## Proteins in size-exclusion fraction 5 of dog cerebrospinal fluid [1-402 of 1207]

Pooled dog CSF (6 ml) was concentrated on a 100 kDa filter and fractionated by size-exclusion chromatography. The fifth 500 µl fraction was collected, two fractions after the main vesicle peak. It contains smaller particles and soluble proteins that elute later.

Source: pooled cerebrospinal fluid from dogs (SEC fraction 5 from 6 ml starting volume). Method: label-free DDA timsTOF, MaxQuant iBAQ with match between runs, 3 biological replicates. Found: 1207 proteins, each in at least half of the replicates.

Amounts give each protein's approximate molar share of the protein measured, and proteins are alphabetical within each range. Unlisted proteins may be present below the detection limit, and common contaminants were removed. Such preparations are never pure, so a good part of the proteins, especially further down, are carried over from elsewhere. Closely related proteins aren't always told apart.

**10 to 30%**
• APOE – Apolipoprotein E

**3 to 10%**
• ALB – Albumin
• APOA1 – Apolipoprotein A-I
• APOD – Apolipoprotein D
• CLU – Clusterin
• TTR – Transthyretin

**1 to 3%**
• AGT – Angiotensin 1-10
• APOA2 – Apolipoprotein A-II
• APOC1 – Apolipoprotein C-I
• C1R – Complement subcomponent C1r
• C3 – C3-beta-c
• CANT1 – Galectin-3-binding protein
• CLEC3B – C-type lectin domain family 3 member B
• E2RCC8 – Uncharacterized protein
• FBLN1 – Fibulin-1
• H9GWR8 – Uncharacterized protein
• HP – Haptoglobin
• LOC481722 – C4a anaphylatoxin
• LOC611458 – Uncharacterized protein
• PLTP – Phospholipid transfer protein
• PTGDS – Prostaglandin-H2 D-isomerase
• SPARCL1 – SPARC-like protein 1
• TF – Beta-1 metal-binding globulin

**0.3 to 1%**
• A0A5F4CPZ6 – Ig-like domain-containing protein
• A0A5F4CSF0 – Ig-like domain-containing protein
• APOA4 – Apolipoprotein A-IV
• APOC3 – Apolipoprotein C-III
• C1QC – Complement C1q C chain
• C1S – Complement C1s
• C2 – C3/C5 convertase
• C4BPA – Complement component 4 binding protein alpha
• C7 – Complement C7
• CFH – Uncharacterized protein
• CNTN1 – Contactin 1
• Dkk-3 – Dickkopf 3 homolog
• EFEMP1 – EGF containing fibulin extracellular matrix protein 1
• FBLN2 – Fibulin 2
• FBLN5 – Fibulin-5
• FETUB – Fetuin B
• FN1 – Fibronectin
• GC – Gc-globulin
• GSN – Actin-depolymerizing factor
• IGHM – Immunoglobulin heavy constant mu
• J9P9J6 – Uncharacterized protein
• JCHAIN – Joining chain of multimeric IgA and IgM
• KNG1 – Kininogen 1
• L7N0F2 – Ig-like domain-containing protein
• LOC607874 – Cystatin domain-containing protein
• NCAM1 – Neural cell adhesion molecule 1
• P01785 – Ig heavy chain V region MOO
• PCOLCE – Procollagen C-endopeptidase enhancer
• PSAP – Prosaposin
• RBP4 – Plasma retinol-binding protein
• SERPINA1 – Serpin family A member 1
• SERPINA3 – SERPIN domain-containing protein
• SERPINF2 – Serpin family F member 2
• SERPING1 – Serpin family G member 1
• VTN – Vitronectin

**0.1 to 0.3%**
• 607076 – Monocyte differentiation antigen CD14
• A0A5F4CBH6 – Ig-like domain-containing protein
• A0A5F4CWK7 – Ig-like domain-containing protein
• A1BG – Alpha-1-B glycoprotein
• AHSG – Alpha-2-HS-glycoprotein
• APBB1 – Amyloid beta precursor protein binding family B member 1
• APOH – Beta-2-glycoprotein 1
• APOM – Apolipoprotein M
• ATP6AP2 – ATPase H(+)-transporting lysosomal accessory protein 2
• B2M – Beta-2-microglobulin
• BCAN – Brevican
• BGN – Biglycan
• C1QA – Complement C1q subcomponent subunit A
• C1QB – Adiponectin A
• CD5L – Apoptosis inhibitor of macrophage
• CFB – C3/C5 convertase
• CHL1 – Cell adhesion molecule L1 like
• COL1A1 – Collagen alpha-1(I) chain
• COL1A2 – Collagen alpha-2(I) chain
• CP – Ceruloplasmin
• EFEMP2 – EGF containing fibulin extracellular matrix protein 2
• ENPP2 – Ectonucleotide pyrophosphatase/phosphodiesterase 2
• EXTL2 – Exostosin like glycosyltransferase 2
• F2 – Prothrombin
• FGB – Fibrinogen beta chain
• FGG – Fibrinogen gamma chain
• GOLM1 – Golgi membrane protein 1
• GPX3 – Glutathione peroxidase
• IGKC – Immunoglobulin kappa constant
• ITIH4 – Inter-alpha-trypsin inhibitor heavy chain 4
• J9P3L5 – Ig-like domain-containing protein
• KLK6 – Kallikrein-related peptidase 6
• LAMC1 – Laminin subunit gamma 1
• LBP – Lipopolysaccharide-binding protein
• LOC100685620 – Alpha-1-acid glycoprotein
• LOC100855558 – GLOBIN domain-containing protein
• LOC102155886 – Serum amyloid A protein
• LUM – Lumican
• MAN2B1 – Alpha-mannosidase
• MFGE8 – Milk fat globule EGF and factor V/VIII domain containing
• NELL2 – Neural EGFL like 2
• NPTX1 – Neuronal pentraxin 1
• PI16 – Peptidase inhibitor 16
• PLA2G7 – Platelet-activating factor acetylhydrolase
• PLG – Plasminogen
• PON3 – Paraoxonase
• PRG4 – Proteoglycan 4
• PROS1 – Vitamin K-dependent protein S
• PTPRZ1 – Protein-tyrosine-phosphatase
• SERPINC1 – Antithrombin-III
• SERPIND1 – Serpin family D member 1
• SERPINF1 – Serpin family F member 1
• SOD3 – Superoxide dismutase
• SPARC – Osteonectin
• SPP1 – Secreted phosphoprotein 1
• THBS4 – Thrombospondin 4

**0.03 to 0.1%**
• A0A5F4CLB9 – Ig-like domain-containing protein
• A0A5F4D5I3 – Ig-like domain-containing protein
• A0A5F4DAX5 – Ig-like domain-containing protein
• ACTB – Actin, cytoplasmic 1
• ADIM – Adiponectin M
• AFP – Alpha fetoprotein
• AGRN – Agrin
• ALCAM – CD166 antigen
• ALDOA – Fructose-bisphosphate aldolase
• ALDOC – Fructose-bisphosphate aldolase
• AMBP – Alpha-1-microglobulin
• APLP1 – Amyloid beta precursor like protein 1
• APLP2 – Amyloid beta precursor like protein 2
• APM1 – Adiponectin
• APOC2 – Apolipoprotein C-II
• APOC4 – Apolipoprotein C-IV
• APP – Amyloid-beta A4 protein
• ATP6AP1 – ATPase H+ transporting accessory protein 1
• B4GAT1 – Beta-1,4-glucuronyltransferase 1
• BTD – Biotinidase
• C4BPB – Complement component 4 binding protein beta
• C5 – Complement C5
• C8A – Complement C8 alpha chain
• C8B – Complement component 8 subunit beta
• C9 – Complement C9
• CACNA2D1 – Calcium voltage-gated channel auxiliary subunit alpha2delta 1
• CCL14 – C-C motif chemokine
• CD59 – MAC-inhibitory protein
• CFI – Complement factor I
• CLSTN1 – Uncharacterized protein
• CNTN2 – Contactin 2
• COL12A1 – Collagen type XII alpha 1 chain
• COL6A1 – Collagen type VI alpha 1 chain
• Crsp-3 – Calcitonin receptor-stimulating peptide 3
• CSF1 – Colony stimulating factor 1
• CTSC – Dipeptidyl peptidase 1
• DAG1 – Dystroglycan 1
• DCN – Decorin
• ECM2 – Extracellular matrix protein 2
• F5 – Coagulation factor V
• FAM3C – Protein FAM3C
• FGA – Fibrinogen alpha chain
• FGL2 – Fibrinogen like 2
• FTH1 – Ferritin heavy chain
• FTL – Ferritin light chain
• GAPDH – Glyceraldehyde-3-phosphate dehydrogenase
• GM2A – GM2 ganglioside activator
• GPLD1 – Glycosyl-phosphatidylinositol-specific phospholipase D
• H1-2 – Histone H2B
• HBB – Hemoglobin subunit beta
• HRG – Histidine rich glycoprotein
• IGF2 – Insulin-like growth factor II
• IGFBP2 – Insulin-like growth factor-binding protein 2
• ITIH1 – Inter-alpha-trypsin inhibitor heavy chain 1
• ITIH2 – Inter-alpha-trypsin inhibitor heavy chain 2
• ITM2B – Integral membrane protein 2
• LAMA2 – Laminin subunit alpha 2
• LAMB1 – Laminin subunit beta 1
• LAMB2 – Laminin subunit beta 2
• LGALS1 – Galectin
• LRG1 – Leucine rich alpha-2-glycoprotein 1
• LRP1 – LDL receptor related protein 1
• LSAMP – Limbic system associated membrane protein
• MFAP5 – Microfibril associated protein 5
• MGAM – Maltase-glucoamylase
• MRC1 – Mannose receptor C-type 1
• MRC2 – Mannose receptor C type 2
• NARS1 – Asparagine--tRNA ligase
• NCAM2 – Neural cell adhesion molecule 2
• NID1 – Nidogen 1
• NRCAM – Neuronal cell adhesion molecule
• NTM – Neurotrimin
• NUCB1 – Nucleobindin-1
• OGN – Mimecan
• OLFML3 – Olfactomedin like 3
• PAM – Peptidylglycine alpha-amidating monooxygenase
• PARP6 – Pyruvate kinase
• PLXDC2 – Plexin domain containing 2
• PRNP – Major prion protein
• PSMB3 – Proteasome subunit beta
• Q7M321 – Plasmin
• QSOX1 – Sulfhydryl oxidase
• RAB6A – RAB6A, member RAS oncogene family
• RELN – Reelin
• SCG3 – Secretogranin III
• SERPINA4 – Serpin family A member 4
• SEZ6 – Seizure related 6 homolog
• SEZ6L2 – Seizure related 6 homolog like 2
• SHBG – Sex hormone binding globulin
• SLC44A2 – Solute carrier family 44 member 2
• SMPDL3A – Acid sphingomyelinase-like phosphodiesterase
• SOD1 – Superoxide dismutase [Cu-Zn]
• SPP2 – Secreted phosphoprotein 2
• SRGN – Serglycin
• SRPX – Uncharacterized protein
• TFRC – Transferrin receptor protein 1
• TGFBI – Transforming growth factor-beta-induced protein ig-h3
• THY1 – Thy-1 antigen
• TNC – Tenascin C
• TNN – Tenascin N
• VCAM1 – Vascular cell adhesion protein 1
• VCAN – Versican
• VSIG4 – V-set and immunoglobulin domain containing 4

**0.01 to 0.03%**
• A0A5B8JID5 – Hemoglobin subunit alpha1
• A0A5F4C1S5 – Ig-like domain-containing protein
• A0A5F4CH63 – Ig-like domain-containing protein
• A0A5F4D3E6 – Ig-like domain-containing protein
• A0A5F4DCY9 – Ig-like domain-containing protein
• A0A5F4DGD5 – Ig-like domain-containing protein
• A0A5F4DJ18 – Ig-like domain-containing protein
• A0A5F4DJC7 – Ig-like domain-containing protein
• ACHE – Carboxylic ester hydrolase
• ACTC1 – Actin alpha cardiac muscle 1
• ACTN4 – Actinin alpha 4
• AEBP1 – AE binding protein 1
• ANGPT4 – Angiopoietin 4
• ANXA11 – Annexin
• AOC3 – Amine oxidase
• APOB – Apolipoprotein B
• ARHGAP45 – Adipsin
• AXL – Receptor protein-tyrosine kinase
• AZGP1 – Alpha-2-glycoprotein 1, zinc-binding
• B4GALT1 – Beta-1,4-galactosyltransferase 1
• B7-1 – T-cell co-stimulatory protein B7-1
• BCHE – Carboxylic ester hydrolase
• C12H6orf120 – Chromosome 12 C6orf120 homolog
• C1QTNF5 – C1q and TNF related 5
• C3H4orf48 – Uncharacterized protein
• C5NM83 – Chromogranin A
• C6 – Complement component C6
• C6H16orf89 – Chromosome 6 C16orf89 homolog
• CA11 – Carbonic anhydrase 11
• CALY – Calcyon neuron specific vesicular protein
• CBLN3 – Cerebellin 3 precursor
• CCL23 – SCY domain-containing protein
• CCN3 – Cellular communication network factor 3
• CD109 – CD109 molecule
• CD163 – Scavenger receptor cysteine-rich type 1 protein M130
• CD248 – CD248 molecule
• CD81 – Tetraspanin
• CD86 – CD86 molecule
• CDH2 – Cadherin-2
• CFP – Complement factor properdin
• CHGB – Chromogranin B
• CNDP1 – Carnosine dipeptidase 1
• COL3A1 – Collagen type III alpha 1 chain
• COL4A1 – Collagen type IV alpha 1 chain
• COL6A3 – Collagen type VI alpha 3 chain
• COMP – Cartilage oligomeric matrix protein
• CPAMD8 – C3 and PZP like alpha-2-macroglobulin domain containing 8
• CPB2 – Carboxypeptidase B2
• CPN2 – Carboxypeptidase N subunit 2
• CREG1 – Cellular repressor of E1A stimulated genes 1
• CRTAC1 – Cartilage acidic protein 1
• CSPG4 – Chondroitin sulfate proteoglycan 4
• CST6 – Cystatin E/M
• CTSB – Cathepsin B
• CTSD – Cathepsin D
• E2R5E9 – 5-hydroxyisourate hydrolase
• ECM1 – Uncharacterized protein
• EMILIN1 – Elastin microfibril interfacer 1
• ENO2 – 2-phospho-D-glycerate hydro-lyase
• F11 – Prekallikrein
• F12 – Uncharacterized protein
• F1PH61 – Ig-like domain-containing protein
• F1PKL6 – Ig-like domain-containing protein
• FBN1 – Fibrillin 1
• FCN2 – Fibrinogen C-terminal domain-containing protein
• FGFR1 – Fibroblast growth factor receptor
• FGL1 – Fibrinogen like 1
• FIBIN – Fin bud initiation factor homolog
• FMOD – Fibromodulin
• FSTL1 – Follistatin like 1
• GANAB – Glucosidase II alpha subunit
• GAS6 – Growth arrest specific 6
• GDF11 – Growth differentiation factor 11
• GOT1 – Aspartate aminotransferase
• GPC4 – Glypican 4
• H4C7 – Histone H4
• HABP2 – Hyaluronan binding protein 2
• HSPA5 – 78 kDa glucose-regulated protein
• HSPG2 – Heparan sulfate proteoglycan 2
• IGF1 – Insulin-like growth factor 1
• IGFALS – Insulin like growth factor binding protein acid labile subunit
• IGFBP5 – Insulin-like growth factor-binding protein 5
• IGFBP6 – Insulin like growth factor binding protein 6
• IGFBP7 – Insulin like growth factor binding protein 7
• INAFM2 – Uncharacterized protein
• ISLR – Immunoglobulin superfamily containing leucine rich repeat
• ITIH5 – Inter-alpha-trypsin inhibitor heavy chain 5
• J9P0D4 – Ig-like domain-containing protein
• J9P9F2 – CaMKII_AD domain-containing protein
• JAML – Junction adhesion molecule like
• L7N0E7 – Uncharacterized protein
• LAMA4 – Laminin subunit alpha 4
• LDHB – L-lactate dehydrogenase
• LDLR – Low density lipoprotein receptor
• LOC479912 – Glutathione transferase
• LOC484897 – Uncharacterized protein
• LOC484960 – Anaphylatoxin-like domain-containing protein
• LOC489647 – Uncharacterized protein
• LTBP1 – Latent transforming growth factor beta binding protein 1
• LTBP4 – Latent transforming growth factor beta binding protein 4
• MASP1 – Mannan binding lectin serine peptidase 1
• MATN2 – Matrilin 2
• MDH1 – Malate dehydrogenase
• MFAP2 – Microfibril associated protein 2
• MMP-2 – 72 kDa gelatinase
• MPZL1 – Myelin protein zero like 1
• MYOC – Myocilin
• NCAN – Neurocan
• NEO1 – Neogenin 1
• NFASC – Neurofascin
• NID2 – Nidogen 2
• NOTCH2 – Uncharacterized protein
• NOTCH3 – Notch receptor 3
• NRXN3 – Uncharacterized protein
• NUTF2 – NTF2 domain-containing protein
• NXPH1 – Neurexophilin
• OAF – Out at first protein homolog
• OMD – Osteomodulin
• OTOR – Otoraplin
• PCSK1N – Proprotein convertase subtilisin/kexin type 1 inhibitor
• PEBP4 – Phosphatidylethanolamine binding protein 4
• PIK3IP1 – Phosphoinositide-3-kinase interacting protein 1
• PLOD1 – Procollagen-lysine 5-dioxygenase
• PLOD3 – Procollagen-lysine 5-dioxygenase
• PLXNB2 – Plexin B2
• POMGNT1 – Protein O-linked-mannose beta-1,2-N-acetylglucosaminyltransferase 1
• PRELP – Proline and arginine rich end leucine rich repeat protein
• PRRT3 – Proline rich transmembrane protein 3
• PSMA5 – Proteasome subunit alpha type
• PSMA6 – Proteasome subunit alpha type
• PSMB1 – Proteasome subunit beta
• PSMB2 – Proteasome subunit beta
• PSMB5 – Proteasome subunit beta
• PTX3 – Pentraxin 3
• RARRES1 – Retinoic acid receptor responder 1
• S100A1 – Protein S100
• SBSPON – Somatomedin B and thrombospondin type 1 domain containing
• SDC4 – Syndecan 4
• SDK1 – Sidekick cell adhesion molecule 1
• SELENOF – Sep15_SelM domain-containing protein
• SELENOP – SelP_N domain-containing protein
• SERPINA5 – SERPIN domain-containing protein
• SERPINA7 – Serpin family A member 7
• SERPINI1 – Serpin family I member 1
• SEZ6L – Seizure related 6 homolog like
• SLC12A4 – Solute carrier family 12 member 4
• SLC5A5 – Solute carrier family 5 member 5
• SOD2 – Superoxide dismutase
• SORT1 – Sortilin 1
• SPOCK2 – SPARC (osteonectin), cwcv and kazal like domains proteoglycan 2
• SSC5D – Scavenger receptor cysteine rich family member with 5 domains
• TCN2 – Transcobalamin 2
• TGFBR3 – Transforming growth factor beta receptor 3
• TGOLN2 – Uncharacterized protein
• TIMP2 – Metalloproteinase inhibitor 2
• TMEM132A – Transmembrane protein 132A
• TMEM132C – Transmembrane protein 132C
• TMSB4X – Thymosin beta
• TNR – Tenascin R
• TUBA1B – Tubulin alpha chain
• VNN1 – Pantetheinase
• VWA1 – von Willebrand factor A domain containing 1
• VWF – von Willebrand factor
• WFDC2 – WAP four-disulfide core domain protein 2
• WFIKKN2 – Uncharacterized protein

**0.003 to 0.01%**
• C1QL1 – Complement C1q like 1
• C8G – Complement C8 gamma chain
• CALR – Calreticulin
• CAPS – Calcyphosin
• COL4A2 – Collagen type IV alpha 2 chain
• CPQ – Carboxypeptidase Q
• CRP – Pentaxin
• FUCA1 – Tissue alpha-L-fucosidase
• GSTP1 – GST class-pi
• HGFAC – Hepatocyte growth factor activator serine proteases
• HSP90B1 – Endoplasmin
• LOC475497 – Uncharacterized protein
• MGAT2 – Alpha-1,6-mannosyl-glycoprotein 2-beta-N-acetylglucosaminyltransferase
• MGP – Matrix Gla protein
• OLFML2B – Olfactomedin like 2B
• PLXDC1 – Plexin domain containing 1
• TNXB – Tenascin XB
• TSKU – Tsukushi, small leucine rich proteoglycan
• TUBB4B – Tubulin beta chain
• YWHAE – 14_3_3 domain-containing protein

Apolipoproteins (E, A-I, D, A-II, C-I, C-III) and clusterin dominate, and albumin rises compared with the fraction before. Brain-derived proteins such as SPARC-like protein 1, contactin 1 and NCAM1 also appear among the more abundant rows.